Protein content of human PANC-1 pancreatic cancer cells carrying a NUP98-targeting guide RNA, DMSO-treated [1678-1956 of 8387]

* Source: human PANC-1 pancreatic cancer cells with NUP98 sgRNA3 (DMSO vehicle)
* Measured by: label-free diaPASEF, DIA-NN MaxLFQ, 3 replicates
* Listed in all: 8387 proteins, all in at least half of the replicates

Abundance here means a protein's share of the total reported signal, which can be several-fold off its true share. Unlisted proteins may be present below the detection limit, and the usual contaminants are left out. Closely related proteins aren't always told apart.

rank	gene name	name	abundance (%)
1678	NOP10	H/ACA ribonucleoprotein complex subunit 3	0.012
1679	UBAP2	Ubiquitin-associated protein 2	0.012
1680	FKBP9	Peptidyl-prolyl cis-trans isomerase FKBP9	0.012
1681	SMC1A	Structural maintenance of chromosomes protein 1A	0.012
1682	THOC6	THO complex subunit 6	0.012
1683	RAB21	Ras-related protein Rab-21	0.012
1684	FAM98B	Protein FAM98B	0.012
1685	RNF213	E3 ubiquitin-protein ligase RNF213	0.012
1686	CA8	Carbonic anhydrase-related protein	0.012
1687	ISOC1	Isochorismatase domain-containing protein 1	0.012
1688	CMYA5	Cardiomyopathy-associated protein 5	0.012
1689	P4HA1	Prolyl 4-hydroxylase subunit alpha-1	0.012
1690	PCYOX1	Prenylcysteine oxidase 1	0.012
1691	PSMD9	26S proteasome non-ATPase regulatory subunit 9	0.012
1692	SMC2	Structural maintenance of chromosomes protein 2	0.012
1693	TLCD1	TLC domain-containing protein 1	0.012
1694	FKBP8	Peptidyl-prolyl cis-trans isomerase FKBP8	0.012
1695	MTX1	Metaxin-1	0.012
1696	DAD1	Dolichyl-diphosphooligosaccharide--protein glycosyltransferase subunit DAD1	0.012
1697	GRWD1	Glutamate-rich WD repeat-containing protein 1	0.012
1698	UTP15	U3 small nucleolar RNA-associated protein 15 homolog	0.012
1699	TRMT2B	tRNA (uracil-5-)-methyltransferase homolog B	0.012
1700	CKS1B	Cyclin-dependent kinases regulatory subunit 1	0.012
1701	RFC4	Replication factor C subunit 4	0.012
1702	ARHGAP17	Rho GTPase-activating protein 17	0.012
1703	PES1	Pescadillo homolog	0.012
1704	ERP44	Endoplasmic reticulum resident protein 44	0.012
1705	PGK2	Phosphoglycerate kinase 2	0.012
1706	NAE1	NEDD8-activating enzyme E1 regulatory subunit	0.012
1707	LONP1	Lon protease homolog, mitochondrial	0.012
1708	CLCN2	Chloride channel protein 2	0.012
1709	PDCD2L	Programmed cell death protein 2-like	0.012
1710	LPGAT1	Acyl-CoA:lysophosphatidylglycerol acyltransferase 1	0.012
1711	S100A13	Protein S100-A13	0.012
1712	DARS2	Aspartate--tRNA ligase, mitochondrial	0.012
1713	CBX5	Chromobox protein homolog 5	0.012
1714	ARF5	ADP-ribosylation factor 5	0.012
1715	RPS6KA3	Ribosomal protein S6 kinase alpha-3	0.012
1716	DDX50	ATP-dependent RNA helicase DDX50	0.012
1717	POLR1C	DNA-directed RNA polymerases I and III subunit RPAC1	0.012
1718	UCHL5	Ubiquitin carboxyl-terminal hydrolase isozyme L5	0.012
1719	YY1	Transcriptional repressor protein YY1	0.012
1720	KLC1	Kinesin light chain 1	0.012
1721	SPPL2A	Signal peptide peptidase-like 2A	0.012
1722	TMEM123	Porimin	0.012
1723	BPNT1	3'(2'),5'-bisphosphate nucleotidase 1	0.012
1724	PARD6B	Partitioning defective 6 homolog beta	0.012
1725	CBL	E3 ubiquitin-protein ligase CBL	0.012
1726	IFT27	Intraflagellar transport protein 27 homolog	0.012
1727	L1CAM	Neural cell adhesion molecule L1	0.012
1728	ARMC1	Armadillo repeat-containing protein 1	0.012
1729	TFCP2	Alpha-globin transcription factor CP2	0.012
1730	CHMP5	Charged multivesicular body protein 5	0.012
1731	ECD	Protein ecdysoneless homolog	0.012
1732	TP53I3	Quinone oxidoreductase PIG3	0.012
1733	PTGES2	Prostaglandin E synthase 2	0.012
1734	TXNL4A	Thioredoxin-like protein 4A	0.012
1735	MRPS23	Small ribosomal subunit protein mS23	0.012
1736	OTULIN	Ubiquitin thioesterase otulin	0.012
1737	AAK1	AP2-associated protein kinase 1	0.011
1738	NIF3L1	NIF3-like protein 1	0.011
1739	WASHC4	WASH complex subunit 4	0.011
1740	NUP155	Nuclear pore complex protein Nup155	0.011
1741	NMRAL1	NmrA-like family domain-containing protein 1	0.011
1742	IFITM3	Interferon-induced transmembrane protein 3	0.011
1743	CD2BP2	CD2 antigen cytoplasmic tail-binding protein 2	0.011
1744	UTP18	U3 small nucleolar RNA-associated protein 18 homolog	0.011
1745	PNO1	RNA-binding protein PNO1	0.011
1746	ATP13A1	Endoplasmic reticulum transmembrane helix translocase	0.011
1747	SACM1L	Phosphatidylinositol-3-phosphatase SAC1	0.011
1748	FHIP1B	FHF complex subunit HOOK-interacting protein 1B	0.011
1749	ALDH16A1	Aldehyde dehydrogenase family 16 member A1	0.011
1750	ATP6V1C1	V-type proton ATPase subunit C 1	0.011
1751	YME1L1	ATP-dependent zinc metalloprotease YME1L1	0.011
1752	CISD1	CDGSH iron-sulfur domain-containing protein 1	0.011
1753	PDCD11	Protein RRP5 homolog	0.011
1754	SIGIRR	Single Ig IL-1-related receptor	0.011
1755	RAB5B	Ras-related protein Rab-5B	0.011
1756	TM9SF4	Transmembrane 9 superfamily member 4	0.011
1757	GNPAT	Dihydroxyacetone phosphate acyltransferase	0.011
1758	AP1B1	AP-1 complex subunit beta-1	0.011
1759	TM9SF3	Transmembrane 9 superfamily member 3	0.011
1760	LSM7	U6 snRNA-associated Sm-like protein LSm7	0.011
1761	AP3S1	AP-3 complex subunit sigma-1	0.011
1762	MRPL17	Large ribosomal subunit protein bL17m	0.011
1763	NOC4L	Nucleolar complex protein 4 homolog	0.011
1764	EXOC2	Exocyst complex component 2	0.011
1765	ILKAP	Integrin-linked kinase-associated serine/threonine phosphatase 2C	0.011
1766	ERCC6L	DNA excision repair protein ERCC-6-like	0.011
1767	NCBP1	Nuclear cap-binding protein subunit 1	0.011
1768	ESYT2	Extended synaptotagmin-2	0.011
1769	GAPVD1	GTPase-activating protein and VPS9 domain-containing protein 1	0.011
1770	PSMG3	Proteasome assembly chaperone 3	0.011
1771	TATDN1	Deoxyribonuclease TATDN1	0.011
1772	DNAAF5	Dynein axonemal assembly factor 5	0.011
1773	ATP6V0D1	V-type proton ATPase subunit d 1	0.011
1774	QRSL1	Glutamyl-tRNA(Gln) amidotransferase subunit A, mitochondrial	0.011
1775	TSR1	Pre-rRNA-processing protein TSR1 homolog	0.011
1776	NDUFS1	NADH-ubiquinone oxidoreductase 75 kDa subunit, mitochondrial	0.011
1777	CUL4B	Cullin-4B	0.011
1778	DHX30	ATP-dependent RNA helicase DHX30	0.011
1779	PLEKHG2	Pleckstrin homology domain-containing family G member 2	0.011
1780	C8orf82	UPF0598 protein C8orf82	0.011
1781	DCUN1D5	DCN1-like protein 5	0.011
1782	TRMT1	tRNA (guanine(26)-N(2))-dimethyltransferase	0.011
1783	NOL11	Nucleolar protein 11	0.011
1784	RPE	Ribulose-phosphate 3-epimerase	0.011
1785	VAPB	Vesicle-associated membrane protein-associated protein B/C	0.011
1786	FADS2	Acyl-CoA 6-desaturase	0.011
1787	MORF4L2	Mortality factor 4-like protein 2	0.011
1788	NCLN	BOS complex subunit NCLN	0.011
1789	LEMD2	LEM domain-containing protein 2	0.011
1790	GET3	ATPase GET3	0.011
1791	NCAPG	Condensin complex subunit 3	0.011
1792	HTATIP2	Protein HTATIP2	0.011
1793	PBK	Lymphokine-activated killer T-cell-originated protein kinase	0.011
1794	GSK3A	Glycogen synthase kinase-3 alpha	0.011
1795	POLR1G	DNA-directed RNA polymerase I subunit RPA34	0.011
1796	IGBP1	Immunoglobulin-binding protein 1	0.011
1797	IER3IP1	Immediate early response 3-interacting protein 1	0.011
1798	RELA	Transcription factor p65	0.011
1799	SYNE2	Nesprin-2	0.011
1800	MBD3	Methyl-CpG-binding domain protein 3	0.011
1801	PKN2	Serine/threonine-protein kinase N2	0.011
1802	CLIP1	CAP-Gly domain-containing linker protein 1	0.011
1803	UBE2V2	Ubiquitin-conjugating enzyme E2 variant 2	0.011
1804	GPKOW	G-patch domain and KOW motifs-containing protein	0.011
1805	NUP214	Nuclear pore complex protein Nup214	0.011
1806	GLOD4	Glyoxalase domain-containing protein 4	0.011
1807	ABI1	Abl interactor 1	0.011
1808	OPTN	Optineurin	0.011
1809	NDUFS5	NADH dehydrogenase [ubiquinone] iron-sulfur protein 5	0.011
1810	NARS2	Asparaginyl-tRNA synthetase	0.011
1811	TPX2	Targeting protein for Xklp2	0.011
1812	CENPK	Centromere protein K	0.011
1813	CAVIN3	Caveolae-associated protein 3	0.011
1814	TMED4	Transmembrane emp24 domain-containing protein 4	0.011
1815	DNAJC11	DnaJ homolog subfamily C member 11	0.011
1816	APOO	MICOS complex subunit MIC26	0.011
1817	CHERP	Calcium homeostasis endoplasmic reticulum protein	0.011
1818	ABCF3	ATP-binding cassette sub-family F member 3	0.011
1819	KGD4	Alpha-ketoglutarate dehydrogenase component 4	0.011
1820	SNX9	Sorting nexin-9	0.011
1821	UBE2S	Ubiquitin-conjugating enzyme E2 S	0.011
1822	EPDR1	Mammalian ependymin-related protein 1	0.011
1823	FERMT2	Fermitin family homolog 2	0.011
1824	OGT	UDP-N-acetylglucosamine--peptide N-acetylglucosaminyltransferase 110 kDa subunit	0.011
1825	SHTN1	Shootin-1	0.011
1826	PTTG1IP	Pituitary tumor-transforming gene 1 protein-interacting protein	0.011
1827	AP1M1	AP-1 complex subunit mu-1	0.011
1828	GMFB	Glia maturation factor beta	0.011
1829	SBDS	Ribosome maturation protein SBDS	0.011
1830	UTP20	Small subunit processome component 20 homolog	0.011
1831	NIPSNAP1	Protein NipSnap homolog 1	0.011
1832	RAVER1	Ribonucleoprotein PTB-binding 1	0.011
1833	ECE1	Endothelin-converting enzyme 1	0.011
1834	MRPS7	Small ribosomal subunit protein uS7m	0.011
1835	PPP1R8	Nuclear inhibitor of protein phosphatase 1	0.011
1836	IAH1	Isoamyl acetate-hydrolyzing esterase 1 homolog	0.011
1837	FAH	Fumarylacetoacetase	0.011
1838	LPP	Lipoma-preferred partner	0.011
1839	SCD	Stearoyl-CoA desaturase	0.011
1840	TBL1XR1	F-box-like/WD repeat-containing protein TBL1XR1	0.011
1841	LMAN1	Protein ERGIC-53	0.011
1842	DIDO1	Death-inducer obliterator 1	0.011
1843	UBE2Z	Ubiquitin-conjugating enzyme E2 Z	0.011
1844	UBA5	Ubiquitin-like modifier-activating enzyme 5	0.011
1845	PRXL2A	Peroxiredoxin-like 2A	0.011
1846	LBR	Delta(14)-sterol reductase LBR	0.011
1847	WDR75	WD repeat-containing protein 75	0.011
1848	CCAR2	Cell cycle and apoptosis regulator protein 2	0.011
1849	ZNHIT2	Zinc finger HIT domain-containing protein 2	0.011
1850	FLYWCH2	FLYWCH family member 2	0.011
1851	BCAS2	Pre-mRNA-splicing factor SPF27	0.011
1852	UBE2C	Ubiquitin-conjugating enzyme E2 C	0.011
1853	PARN	Poly(A)-specific ribonuclease PARN	0.011
1854	KIF2C	Kinesin-like protein KIF2C	0.011
1855	TWF1	Twinfilin-1	0.011
1856	SNX8	Sorting nexin-8	0.011
1857	SMC6	Structural maintenance of chromosomes protein 6	0.011
1858	PGAM5	Serine/threonine-protein phosphatase PGAM5, mitochondrial	0.011
1859	GATD3B		0.011
1860	DHX38	Pre-mRNA-splicing factor ATP-dependent RNA helicase PRP16	0.011
1861	LARP4	La-related protein 4	0.011
1862	NAGK	N-acetyl-D-glucosamine kinase	0.011
1863	MRPL40	Large ribosomal subunit protein mL40	0.011
1864	C11orf54	Ester hydrolase C11orf54	0.011
1865	MDC1	Mediator of DNA damage checkpoint protein 1	0.011
1866	LANCL1	Glutathione S-transferase LANCL1	0.011
1867	EDC3	Enhancer of mRNA-decapping protein 3	0.011
1868	ITGB5	Integrin beta-5	0.011
1869	SDF2	Stromal cell-derived factor 2	0.011
1870	CD47	Leukocyte surface antigen CD47	0.011
1871	BLVRB	Flavin reductase (NADPH)	0.011
1872	ERI3	ERI1 exoribonuclease 3	0.011
1873	UQCRQ	Cytochrome b-c1 complex subunit 8	0.01
1874	NAPG	Gamma-soluble NSF attachment protein	0.01
1875	KPNA1	Importin subunit alpha-5	0.01
1876	SPTLC1	Serine palmitoyltransferase 1	0.01
1877	CUL3	Cullin-3	0.01
1878	SOAT1	Sterol O-acyltransferase 1	0.01
1879	EBNA1BP2	Probable rRNA-processing protein EBP2	0.01
1880	STAU1	Double-stranded RNA-binding protein Staufen homolog 1	0.01
1881	CLINT1	Clathrin interactor 1	0.01
1882	EEPD1	Endonuclease/exonuclease/phosphatase family domain-containing protein 1	0.01
1883	STRN	Striatin	0.01
1884	TSG101	Tumor susceptibility gene 101 protein	0.01
1885	EIF2B3	Translation initiation factor eIF2B subunit gamma	0.01
1886	SEC61G	Protein transport protein Sec61 subunit gamma	0.01
1887	PDCD2	Programmed cell death protein 2	0.01
1888	COPS8	COP9 signalosome complex subunit 8	0.01
1889	ECPAS	Proteasome adapter and scaffold protein ECM29	0.01
1890	MRPL1	Large ribosomal subunit protein uL1m	0.01
1891	EXOC1	Exocyst complex component 1	0.01
1892	AAAS	Aladin	0.01
1893	ATG7	Ubiquitin-like modifier-activating enzyme ATG7	0.01
1894	OSBPL8	Oxysterol-binding protein-related protein 8	0.01
1895	MMGT1	ER membrane protein complex subunit 5	0.01
1896	CAMK2G	Calcium/calmodulin-dependent protein kinase type II subunit gamma	0.01
1897	LUC7L	Putative RNA-binding protein Luc7-like 1	0.01
1898	MRPS27	Small ribosomal subunit protein mS27	0.01
1899	SNAP23	Synaptosomal-associated protein 23	0.01
1900	SGPL1	Sphingosine-1-phosphate lyase 1	0.01
1901	DNAJC2	DnaJ homolog subfamily C member 2	0.01
1902	SPINT2	Kunitz-type protease inhibitor 2	0.01
1903	CLUH	Clustered mitochondria protein homolog	0.01
1904	RPAP3	RNA polymerase II-associated protein 3	0.01
1905	CD46	Membrane cofactor protein	0.01
1906	MED23	Mediator of RNA polymerase II transcription subunit 23	0.01
1907	CPSF7	Cleavage and polyadenylation specificity factor subunit 7	0.01
1908	GGCT	Gamma-glutamylcyclotransferase	0.01
1909	MRPL49	Large ribosomal subunit protein mL49	0.01
1910	KIFBP	KIF-binding protein	0.01
1911	TP53	Cellular tumor antigen p53	0.01
1912	DHX36	ATP-dependent DNA/RNA helicase DHX36	0.01
1913	SLC12A7	Solute carrier family 12 member 7	0.01
1914	PPIL1	Peptidyl-prolyl cis-trans isomerase-like 1	0.01
1915	NIFK	MKI67 FHA domain-interacting nucleolar phosphoprotein	0.01
1916	TUBA1A	Tubulin alpha-1A chain	0.01
1917	EVPL	Envoplakin	0.01
1918	SMARCE1	SWI/SNF-related matrix-associated actin-dependent regulator of chromatin subfamily E member 1	0.01
1919	ZW10	Centromere/kinetochore protein zw10 homolog	0.01
1920	CISD2	CDGSH iron-sulfur domain-containing protein 2	0.01
1921	ALDH7A1	Alpha-aminoadipic semialdehyde dehydrogenase	0.01
1922	ATP6V1G1	V-type proton ATPase subunit G 1	0.01
1923	PRPF4	U4/U6 small nuclear ribonucleoprotein Prp4	0.01
1924	ALDH1A3	Retinaldehyde dehydrogenase 3	0.01
1925	ATPAF1	ATP synthase mitochondrial F1 complex assembly factor 1	0.01
1926	L3HYPDH	Trans-3-hydroxy-L-proline dehydratase	0.01
1927	QKI	KH domain-containing RNA-binding protein QKI	0.01
1928	POLD1	DNA polymerase delta catalytic subunit	0.01
1929	PROCR	Endothelial protein C receptor	0.01
1930	MIA3	Transport and Golgi organization protein 1 homolog	0.01
1931	NIP7	60S ribosome subunit biogenesis protein NIP7 homolog	0.01
1932	PCYT2	Ethanolamine-phosphate cytidylyltransferase	0.01
1933	CMBL	Carboxymethylenebutenolidase homolog	0.01
1934	LSM12	Protein LSM12	0.01
1935	HMGA2	High mobility group protein HMGI-C	0.01
1936	PACSIN2	Protein kinase C and casein kinase substrate in neurons protein 2	0.01
1937	LZIC	Protein LZIC	0.01
1938	FAM3C	Protein FAM3C	0.01
1939	NDUFA8	NADH dehydrogenase [ubiquinone] 1 alpha subcomplex subunit 8	0.01
1940	GMPPB	Mannose-1-phosphate guanylyltransferase catalytic subunit beta	0.01
1941	PPP5C	Serine/threonine-protein phosphatase 5	0.01
1942	DR1	Protein Dr1	0.01
1943	PDE5A	cGMP-specific 3',5'-cyclic phosphodiesterase	0.01
1944	PLCG1	1-phosphatidylinositol 4,5-bisphosphate phosphodiesterase gamma-1	0.01
1945	RSF1	Remodeling and spacing factor 1	0.01
1946	PRORP	Mitochondrial ribonuclease P catalytic subunit	0.01
1947	USP22	Ubiquitin carboxyl-terminal hydrolase 22	0.01
1948	SNW1	SNW domain-containing protein 1	0.01
1949	TMTC3	Protein O-mannosyl-transferase TMTC3	0.01
1950	MRPS16	Small ribosomal subunit protein bS16m	0.01
1951	RFC5	Replication factor C subunit 5	0.01
1952	MRPL4	Large ribosomal subunit protein uL4m	0.01
1953	MTDH	Protein LYRIC	0.01
1954	ADA	Adenosine deaminase	0.01
1955	MRPL39	Large ribosomal subunit protein mL39	0.01
1956	FIP1L1	Pre-mRNA 3'-end-processing factor FIP1	0.01